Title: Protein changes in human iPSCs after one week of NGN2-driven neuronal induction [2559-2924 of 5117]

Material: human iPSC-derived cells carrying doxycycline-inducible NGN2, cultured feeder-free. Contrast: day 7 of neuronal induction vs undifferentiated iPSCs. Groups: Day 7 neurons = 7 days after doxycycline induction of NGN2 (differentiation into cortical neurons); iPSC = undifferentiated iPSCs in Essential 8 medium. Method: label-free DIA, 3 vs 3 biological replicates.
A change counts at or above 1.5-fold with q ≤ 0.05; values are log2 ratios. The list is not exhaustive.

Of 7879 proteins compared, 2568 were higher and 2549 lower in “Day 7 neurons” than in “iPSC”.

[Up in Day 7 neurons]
- PITPNA Phosphatidylinositol transfer protein alpha isoform	+1.6
- TRAF6 TNF receptor-associated factor 6	+1.6
- DCTN4 Dynactin subunit 4	+1.6
- MON1A Vacuolar fusion protein MON1 homolog A	+1.6
- PANK4 4'-phosphopantetheine phosphatase	+1.6
- KIDINS220 Kinase D-interacting substrate of 220 kDa	+1.6
- PREX1 Phosphatidylinositol 3,4,5-trisphosphate-dependent Rac exchanger 1 protein	+1.6
- SLC5A3 Sodium/myo-inositol cotransporter	+1.6
- RRAGC Ras-related GTP-binding protein C	+1.6
- COTL1 Coactosin-like protein	+1.6
- MICALL1 MICAL-like protein 1	+1.6
- RUSF1 RUS family member 1	+1.6
- NLGN1 Neuroligin-1	+1.6
- STMN1 Stathmin	+1.6
- MOB2 MOB kinase activator 2	+1.6
- TCEAL3 Transcription elongation factor A protein-like 3	+1.6
- EXOC8 Exocyst complex component 8	+1.6
- SLC30A9 Proton-coupled zinc antiporter SLC30A9, mitochondrial	+1.6
- MTRF1L Peptide chain release factor 1-like, mitochondrial	+1.6
- DCTN6 Dynactin subunit 6	+1.6
- MSI1 RNA-binding protein Musashi homolog 1	+1.6
- AGPAT1 1-acyl-sn-glycerol-3-phosphate acyltransferase alpha	+1.6
- ARPIN Arpin	+1.6
- GON7 EKC/KEOPS complex subunit GON7	+1.6
- OSBPL5 Oxysterol-binding protein-related protein 5	+1.6
- COQ10A Coenzyme Q-binding protein COQ10 homolog A, mitochondrial	+1.5
- DYNLRB1 Dynein light chain roadblock-type 1	+1.5
- RTCA RNA 3'-terminal phosphate cyclase	+1.5
- PRKRA Interferon-inducible double-stranded RNA-dependent protein kinase activator A	+1.5
- TTC5 Tetratricopeptide repeat protein 5	+1.5
- PRKACA cAMP-dependent protein kinase catalytic subunit alpha	+1.5
- PLXNA1 Plexin-A1	+1.5
- FAHD1 Oxaloacetate tautomerase FAHD1, mitochondrial	+1.5
- RAB8B Ras-related protein Rab-8B	+1.5
- CASK Peripheral plasma membrane protein CASK	+1.5
- TTYH3 Protein tweety homolog 3	+1.5
- GRIPAP1 GRIP1-associated protein 1	+1.5
- CDK14 Cyclin-dependent kinase 14	+1.5
- PCIF1 mRNA (2'-O-methyladenosine-N(6)-)-methyltransferase	+1.5
- CDC42BPB Serine/threonine-protein kinase MRCK beta	+1.5
- PDK1 [Pyruvate dehydrogenase (acetyl-transferring)] kinase isozyme 1, mitochondrial	+1.5
- LANCL1 Glutathione S-transferase LANCL1	+1.5
- LRRC57 Leucine-rich repeat-containing protein 57	+1.5
- NEDD4L E3 ubiquitin-protein ligase NEDD4-like	+1.5
- GLB1 Beta-galactosidase	+1.5
- DTNA Dystrobrevin alpha	+1.5
- FNIP2 Folliculin-interacting protein 2	+1.5
- BPNT1 3'(2'),5'-bisphosphate nucleotidase 1	+1.5
- PC Pyruvate carboxylase, mitochondrial	+1.5
- SNX16 Sorting nexin-16	+1.5
- FERRY3 Ferry endosomal RAB5 effector complex subunit 3	+1.5
- PPME1 Protein phosphatase methylesterase 1	+1.5
- SH3GLB1 Endophilin-B1	+1.5
- BCS1L Mitochondrial chaperone BCS1	+1.5
- GYS1 Glycogen [starch] synthase, muscle	+1.5
- CUL9 Cullin-9	+1.5
- FHIP2A FHF complex subunit HOOK interacting protein 2A	+1.5
- ACADSB Short/branched chain specific acyl-CoA dehydrogenase, mitochondrial	+1.5
- RNFT2 E3 ubiquitin-protein ligase RNFT2	+1.5
- ATP6V1A V-type proton ATPase catalytic subunit A	+1.5
- ACO2 Aconitate hydratase, mitochondrial	+1.5
- CPPED1 Serine/threonine-protein phosphatase CPPED1	+1.5
- MYO5C Unconventional myosin-Vc	+1.5
- SNRK SNF-related serine/threonine-protein kinase	+1.5
- MAP2K4 Dual specificity mitogen-activated protein kinase kinase 4	+1.5
- SLFN5 Schlafen family member 5	+1.5
- SLC30A7 Zinc transporter 7	+1.5
- PPP1R7 Protein phosphatase 1 regulatory subunit 7	+1.5
- GBE1 1,4-alpha-glucan-branching enzyme	+1.5
- AKR7A2 Aflatoxin B1 aldehyde reductase member 2	+1.5
- OSBPL8 Oxysterol-binding protein-related protein 8	+1.5
- EIF2AK3 Eukaryotic translation initiation factor 2-alpha kinase 3	+1.5
- LIN28B Protein lin-28 homolog B	+1.5
- PCMT1 Protein-L-isoaspartate(D-aspartate) O-methyltransferase	+1.5
- DIP2B Disco-interacting protein 2 homolog B	+1.5
- ASTN1 Astrotactin-1	+1.5
- DOCK7 Dedicator of cytokinesis protein 7	+1.5
- UVRAG UV radiation resistance-associated gene protein	+1.5
- CAMK1 Calcium/calmodulin-dependent protein kinase type 1	+1.5
- VPS13C Intermembrane lipid transfer protein VPS13C	+1.5
- CRYZL1 Quinone oxidoreductase-like protein 1	+1.5
- DOCK10 Dedicator of cytokinesis protein 10	+1.5
- NOL4L Nucleolar protein 4-like	+1.5
- PI4KA Phosphatidylinositol 4-kinase alpha	+1.5
- TCEAL5 Transcription elongation factor A protein-like 5	+1.5
- PHPT1 14 kDa phosphohistidine phosphatase	+1.5
- SLC7A6 Y+L amino acid transporter 2	+1.5
- DDHD1 Phospholipase DDHD1	+1.5
- NR6A1 Nuclear receptor subfamily 6 group A member 1	+1.5
- RHBDD2 Rhomboid domain-containing protein 2	+1.5
- MOCS2 Molybdopterin synthase catalytic subunit	+1.5
- RIMS2 Regulating synaptic membrane exocytosis protein 2	+1.5
- UNK RING finger protein unkempt homolog	+1.5
- ARL3 ADP-ribosylation factor-like protein 3	+1.5
- VCPKMT Protein N-lysine methyltransferase METTL21D	+1.5
- HDGFL3 Hepatoma-derived growth factor-related protein 3	+1.5
- KDM4B Lysine-specific demethylase 4B	+1.5
- TGFBRAP1 Transforming growth factor-beta receptor-associated protein 1	+1.5
- TRAPPC10 Trafficking protein particle complex subunit 10	+1.5
- CYTH1 Cytohesin-1	+1.5
- ALG10/ALG10B Dol-P-Glc:Glc(2)Man(9)GlcNAc(2)-PP-Dol alpha-1,2-glucosyltransferase	+1.5
- SLC25A4 ADP/ATP translocase 1	+1.5
- VTI1A Vesicle transport through interaction with t-SNAREs homolog 1A	+1.5
- NUDT19 Acyl-coenzyme A diphosphatase NUDT19	+1.5
- ST7 Suppressor of tumorigenicity 7 protein	+1.5
- CABLES2 CDK5 and ABL1 enzyme substrate 2	+1.5
- SUN1 SUN domain-containing protein 1	+1.5
- FHIP1B FHF complex subunit HOOK-interacting protein 1B	+1.5
- RAB30 Ras-related protein Rab-30	+1.5
- MAPK7 Mitogen-activated protein kinase 7	+1.5
- HDHD2 Haloacid dehalogenase-like hydrolase domain-containing protein 2	+1.5
- ACTA1 Actin, alpha skeletal muscle	+1.4
- ETFDH Electron transfer flavoprotein-ubiquinone oxidoreductase, mitochondrial	+1.4
- GALNS N-acetylgalactosamine-6-sulfatase	+1.4
- CARS1 Cysteine--tRNA ligase, cytoplasmic	+1.4
- SERAC1 Protein SERAC1	+1.4
- ALDH4A1 Delta-1-pyrroline-5-carboxylate dehydrogenase, mitochondrial	+1.4
- CALB2 Calretinin	+1.4
- TSC1 Hamartin	+1.4
- BLMH Bleomycin hydrolase	+1.4
- ATP6V0D1 V-type proton ATPase subunit d 1	+1.4
- ACYP1 Acylphosphatase-1	+1.4
- BBS2 BBSome complex member BBS2	+1.4
- ETFB Electron transfer flavoprotein subunit beta	+1.4
- PPP3CB Serine/threonine-protein phosphatase 2B catalytic subunit beta isoform	+1.4
- SYVN1 E3 ubiquitin-protein ligase synoviolin	+1.4
- GNG7 Guanine nucleotide-binding protein G(I)/G(S)/G(O) subunit gamma-7	+1.4
- DOP1A Protein DOP1A	+1.4
- UBA1 Ubiquitin-like modifier-activating enzyme 1	+1.4
- MPZL1 Myelin protein zero-like protein 1	+1.4
- CASD1 N-acetylneuraminate (7)9-O-acetyltransferase	+1.4
- CERS6 Ceramide synthase 6	+1.4
- ESD S-formylglutathione hydrolase	+1.4
- OSBPL2 Oxysterol-binding protein-related protein 2	+1.4
- SSBP2 Single-stranded DNA-binding protein 2	+1.4
- TBCB Tubulin-folding cofactor B	+1.4
- OSBPL6 Oxysterol-binding protein-related protein 6	+1.4
- PXYLP1 2-phosphoxylose phosphatase 1	+1.4
- KIF5B Kinesin-1 heavy chain	+1.4
- GNA11 Guanine nucleotide-binding protein subunit alpha-11	+1.4
- ANKRD54 Ankyrin repeat domain-containing protein 54	+1.4
- CUL5 Cullin-5	+1.4
- CYB5R4 Cytochrome b5 reductase 4	+1.4
- GET1 Guided entry of tail-anchored proteins factor 1	+1.4
- RETSAT All-trans-retinol 13,14-reductase	+1.4
- PRKACB cAMP-dependent protein kinase catalytic subunit beta	+1.4
- DIP2A Disco-interacting protein 2 homolog A	+1.4
- FMR1 Fragile X messenger ribonucleoprotein 1	+1.4
- ARFGEF3 Brefeldin A-inhibited guanine nucleotide-exchange protein 3	+1.4
- AASDHPPT L-aminoadipate-semialdehyde dehydrogenase-phosphopantetheinyl transferase	+1.4
- AK3 GTP:AMP phosphotransferase AK3, mitochondrial	+1.4
- ADA Adenosine deaminase	+1.4
- CCDC127 Coiled-coil domain-containing protein 127	+1.4
- CARS2 Probable cysteine--tRNA ligase, mitochondrial	+1.4
- ROBO1 Roundabout homolog 1	+1.4
- RAP1GAP Rap1 GTPase-activating protein 1	+1.4
- LPIN1 Phosphatidate phosphatase LPIN1	+1.4
- EFNA5 Ephrin-A5	+1.4
- GPCPD1 Glycerophosphocholine phosphodiesterase GPCPD1	+1.4
- PRXL2A Peroxiredoxin-like 2A	+1.4
- GNPDA2 Glucosamine-6-phosphate deaminase 2	+1.4
- SDR39U1 Epimerase family protein SDR39U1	+1.4
- PPP2R2D Serine/threonine-protein phosphatase 2A 55 kDa regulatory subunit B delta isoform	+1.4
- MICAL3 [F-actin]-monooxygenase MICAL3	+1.4
- UBR3 E3 ubiquitin-protein ligase UBR3	+1.4
- PIGX GPI alpha-1,4-mannosyltransferase I, stabilizing subunit	+1.4
- MARK4 MAP/microtubule affinity-regulating kinase 4	+1.4
- TRAPPC6B Trafficking protein particle complex subunit 6B	+1.4
- GSK3A Glycogen synthase kinase-3 alpha	+1.4
- WASHC3 WASH complex subunit 3	+1.4
- BORCS6 BLOC-1-related complex subunit 6	+1.4
- OCRL Inositol polyphosphate 5-phosphatase OCRL	+1.4
- FER Tyrosine-protein kinase Fer	+1.4
- CLU Clusterin	+1.4
- PTEN Phosphatidylinositol 3,4,5-trisphosphate 3-phosphatase and dual-specificity protein phosphatase PTEN	+1.4
- ZNF608 Zinc finger protein 608	+1.4
- DAAM1 Disheveled-associated activator of morphogenesis 1	+1.4
- PPM1F Protein phosphatase 1F	+1.4
- SRGAP1 SLIT-ROBO Rho GTPase-activating protein 1	+1.4
- TBPL1 TATA box-binding protein-like 1	+1.4
- RIOK3 Serine/threonine-protein kinase RIO3	+1.4
- MLLT11 Protein AF1q	+1.4
- PAK2 Serine/threonine-protein kinase PAK 2	+1.4

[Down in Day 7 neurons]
- DDR1 Epithelial discoidin domain-containing receptor 1	-1.3
- RPS29 Small ribosomal subunit protein uS14	-1.3
- MAP3K4 Mitogen-activated protein kinase kinase kinase 4	-1.3
- UGDH UDP-glucose 6-dehydrogenase	-1.3
- PLEKHF2 Pleckstrin homology domain-containing family F member 2	-1.3
- TAF5 Transcription initiation factor TFIID subunit 5	-1.3
- AACS Acetoacetyl-CoA synthetase	-1.3
- GPC6 Glypican-6	-1.3
- SLX4 Structure-specific endonuclease subunit SLX4	-1.3
- PKN2 Serine/threonine-protein kinase N2	-1.3
- RXRA Retinoic acid receptor RXR-alpha	-1.3
- RBBP4 Histone-binding protein RBBP4	-1.3
- HTATIP2 Protein HTATIP2	-1.3
- SSRP1 FACT complex subunit SSRP1	-1.3
- PARD6B Partitioning defective 6 homolog beta	-1.3
- TCEA1 Transcription elongation factor A protein 1	-1.3
- TMOD3 Tropomodulin-3	-1.3
- RANGRF Ran guanine nucleotide release factor	-1.3
- NDC1 Nucleoporin NDC1	-1.3
- PRR14L Protein PRR14L	-1.3
- PALS2 Protein PALS2	-1.3
- PKNOX1 Homeobox protein PKNOX1	-1.3
- SPDL1 Protein Spindly	-1.3
- UTP4 U3 small nucleolar RNA-associated protein 4 homolog	-1.3
- CHPF Chondroitin sulfate synthase 2	-1.3
- E2F4 Transcription factor E2F4	-1.3
- CAD Multifunctional protein CAD	-1.3
- RPL12 Large ribosomal subunit protein uL11	-1.3
- SLC19A1 Reduced folate transporter	-1.3
- FAM136A Protein FAM136A	-1.3
- XRN2 5'-3' exoribonuclease 2	-1.3
- EXOSC8 Exosome complex component RRP43	-1.3
- HYPK Huntingtin-interacting protein K	-1.3
- PAPOLG Poly(A) polymerase gamma	-1.3
- RBBP6 E3 ubiquitin-protein ligase RBBP6	-1.3
- WDR36 WD repeat-containing protein 36	-1.3
- PHF23 PHD finger protein 23	-1.3
- RAB3B Ras-related protein Rab-3B	-1.3
- CDKAL1 Threonylcarbamoyladenosine tRNA methylthiotransferase	-1.3
- RIOX1 Ribosomal oxygenase 1	-1.3
- CA14 Carbonic anhydrase 14	-1.3
- MAT2A S-adenosylmethionine synthase isoform type-2	-1.3
- RBM28 RNA-binding protein 28	-1.3
- FDFT1 Squalene synthase	-1.3
- UCK1 Uridine-cytidine kinase 1	-1.3
- EIF3G Eukaryotic translation initiation factor 3 subunit G	-1.3
- MTARC2 Mitochondrial amidoxime reducing component 2	-1.3
- WDR3 WD repeat-containing protein 3	-1.3
- ETV6 Transcription factor ETV6	-1.3
- PLD2 Phospholipase D2	-1.3
- MRPL34 Large ribosomal subunit protein bL34m	-1.3
- PRDX6 Peroxiredoxin-6	-1.3
- NEK3 Serine/threonine-protein kinase Nek3	-1.3
- DUSP23 Dual specificity protein phosphatase 23	-1.3
- CDC73 Parafibromin	-1.3
- ADGRG2 Adhesion G-protein coupled receptor G2	-1.3
- USP10 Ubiquitin carboxyl-terminal hydrolase 10	-1.3
- LRRC42 Leucine-rich repeat-containing protein 42	-1.3
- TOMM34 Mitochondrial import receptor subunit TOM34	-1.3
- PISD Phosphatidylserine decarboxylase proenzyme, mitochondrial	-1.3
- NOPCHAP1 NOP protein chaperone 1	-1.3
- MAZ Myc-associated zinc finger protein	-1.3
- PRRC2C Protein PRRC2C	-1.3
- FBXL12 F-box/LRR-repeat protein 12	-1.3
- GNL3 Guanine nucleotide-binding protein-like 3	-1.3
- SUFU Suppressor of fused homolog	-1.3
- METAP2 Methionine aminopeptidase 2	-1.3
- CCDC59 Thyroid transcription factor 1-associated protein 26	-1.3
- EXOSC7 Exosome complex component RRP42	-1.3
- EFHD2 EF-hand domain-containing protein D2	-1.3
- ZBTB9 Zinc finger and BTB domain-containing protein 9	-1.3
- RANBP2 E3 SUMO-protein ligase RanBP2	-1.3
- CWC25 Pre-mRNA-splicing factor CWC25 homolog	-1.3
- RPSA Small ribosomal subunit protein uS2	-1.3
- SCARB1 Scavenger receptor class B member 1	-1.3
- RASSF8 Ras association domain-containing protein 8	-1.3
- CAAP1 Caspase activity and apoptosis inhibitor 1	-1.3
- DDX42 ATP-dependent RNA helicase DDX42	-1.3
- THY1 Thy-1 membrane glycoprotein	-1.3
- TRUB2 Pseudouridylate synthase TRUB2, mitochondrial	-1.3
- RPS12 Small ribosomal subunit protein eS12	-1.3
- EAF1 ELL-associated factor 1	-1.3
- RBM34 RNA-binding protein 34	-1.3
- NPM1 Nucleophosmin	-1.3
- DYSF Dysferlin	-1.3
- GATAD2B Transcriptional repressor p66-beta	-1.3
- DHPS Deoxyhypusine synthase	-1.3
- SNW1 SNW domain-containing protein 1	-1.3
- EXOSC5 Exosome complex component RRP46	-1.3
- TLCD1 TLC domain-containing protein 1	-1.3
- ERVK3-1 Endogenous retrovirus group K3 member 1	-1.3
- BRD8 Bromodomain-containing protein 8	-1.3
- SMNDC1 Survival of motor neuron-related-splicing factor 30	-1.3
- UBN2 Ubinuclein-2	-1.3
- DALRD3 DALR anticodon-binding domain-containing protein 3	-1.3
- TBL3 Transducin beta-like protein 3	-1.3
- MTERF3 Transcription termination factor 3, mitochondrial	-1.3
- SYT3 Synaptotagmin-3	-1.3
- MICU2 Calcium uptake protein 2, mitochondrial	-1.3
- ELOVL5 Very long chain fatty acid elongase 5	-1.3
- FAU Ubiquitin-like FUBI-ribosomal protein eS30 fusion protein	-1.3
- FASTKD2 FAST kinase domain-containing protein 2, mitochondrial	-1.2
- NCOR2 Nuclear receptor corepressor 2	-1.2
- ZNF646 Zinc finger protein 646	-1.2
- UBR7 Putative E3 ubiquitin-protein ligase UBR7	-1.2
- RPL5 Large ribosomal subunit protein uL18	-1.2
- SWAP70 Switch-associated protein 70	-1.2
- NOL6 Nucleolar protein 6	-1.2
- RRAS2 Ras-related protein R-Ras2	-1.2
- BOP1 Ribosome biogenesis protein BOP1	-1.2
- MAT2B Methionine adenosyltransferase 2 subunit beta	-1.2
- SF3B5 Splicing factor 3B subunit 5	-1.2
- CDK5RAP1 Mitochondrial tRNA methylthiotransferase CDK5RAP1	-1.2
- WAPL Wings apart-like protein homolog	-1.2
- KARS1 Lysine--tRNA ligase	-1.2
- VASH2 Tubulinyl-Tyr carboxypeptidase 2	-1.2
- GATAD1 GATA zinc finger domain-containing protein 1	-1.2
- DDX50 ATP-dependent RNA helicase DDX50	-1.2
- MRI1 Methylthioribose-1-phosphate isomerase	-1.2
- SHKBP1 SH3KBP1-binding protein 1	-1.2
- INF2 Inverted formin-2	-1.2
- IPO4 Importin-4	-1.2
- MED15 Mediator of RNA polymerase II transcription subunit 15	-1.2
- ABCC4 ATP-binding cassette sub-family C member 4	-1.2
- VCAN Versican core protein	-1.2
- TMPO Lamina-associated polypeptide 2, isoform alpha	-1.2
- USP25 Ubiquitin carboxyl-terminal hydrolase 25	-1.2
- KEAP1 Kelch-like ECH-associated protein 1	-1.2
- SNAPC3 snRNA-activating protein complex subunit 3	-1.2
- SDAD1 Protein SDA1 homolog	-1.2
- PPP4R3B Serine/threonine-protein phosphatase 4 regulatory subunit 3B	-1.2
- UTP23 rRNA-processing protein UTP23 homolog	-1.2
- UTP6 U3 small nucleolar RNA-associated protein 6 homolog	-1.2
- TAF7 Transcription initiation factor TFIID subunit 7	-1.2
- IMP4 U3 small nucleolar ribonucleoprotein protein IMP4	-1.2
- NOC4L Nucleolar complex protein 4 homolog	-1.2
- CD2BP2 CD2 antigen cytoplasmic tail-binding protein 2	-1.2
- ECPAS Proteasome adapter and scaffold protein ECM29	-1.2
- SETD2 Histone-lysine N-methyltransferase SETD2	-1.2
- FIP1L1 Pre-mRNA 3'-end-processing factor FIP1	-1.2
- TRIM24 Transcription intermediary factor 1-alpha	-1.2
- CSTF3 Cleavage stimulation factor subunit 3	-1.2
- PDCD11 Protein RRP5 homolog	-1.2
- CTU2 Cytoplasmic tRNA 2-thiolation protein 2	-1.2
- SEC14L1 SEC14-like protein 1	-1.2
- TPBG Trophoblast glycoprotein	-1.2
- ZBTB2 Zinc finger and BTB domain-containing protein 2	-1.2
- ITGAV Integrin alpha-V	-1.2
- HGH1 Protein HGH1 homolog	-1.2
- GON4L GON-4-like protein	-1.2
- TMA16 Translation machinery-associated protein 16	-1.2
- SLC20A1 Sodium-dependent phosphate transporter 1	-1.2
- CACTIN Splicing factor Cactin	-1.2
- CERS2 Ceramide synthase 2	-1.2
- HECTD1 E3 ubiquitin-protein ligase HECTD1	-1.2
- FMNL3 Formin-like protein 3	-1.2
- RPIA Ribose-5-phosphate isomerase	-1.2
- ALKBH1 Nucleic acid dioxygenase ALKBH1	-1.2
- TDP1 Tyrosyl-DNA phosphodiesterase 1	-1.2
- RPSA2 Small ribosomal subunit protein uS2B	-1.2
- PRKD3 Serine/threonine-protein kinase D3	-1.2
- PCYT1B Choline-phosphate cytidylyltransferase B	-1.2
- SLC7A6OS Probable RNA polymerase II nuclear localization protein SLC7A6OS	-1.2
- HMOX1 Heme oxygenase 1	-1.2
- P3H1 Prolyl 3-hydroxylase 1	-1.2
- EED Polycomb protein EED	-1.2
- PWWP2A PWWP domain-containing protein 2A	-1.2
- PARP2 Poly [ADP-ribose] polymerase 2	-1.2
- RBBP7 Histone-binding protein RBBP7	-1.2
- ASF1B Histone chaperone ASF1B	-1.2
- MYO19 Unconventional myosin-XIX	-1.2
- CBX3 Chromobox protein homolog 3	-1.2
- JADE3 Protein Jade-3	-1.2
- MPHOSPH6 M-phase phosphoprotein 6	-1.2
- LRIG1 Leucine-rich repeats and immunoglobulin-like domains protein 1	-1.2
- GNL3L Guanine nucleotide-binding protein-like 3-like protein	-1.2
- TRIM11 E3 ubiquitin-protein ligase TRIM11	-1.2
- SUPT16H FACT complex subunit SPT16	-1.2
- SAP30BP SAP30-binding protein	-1.2
- INPPL1 Phosphatidylinositol 3,4,5-trisphosphate 5-phosphatase 2	-1.2
- UNG Uracil-DNA glycosylase	-1.2
- EXOSC2 Exosome complex component RRP4	-1.2
- UBE2H Ubiquitin-conjugating enzyme E2 H	-1.2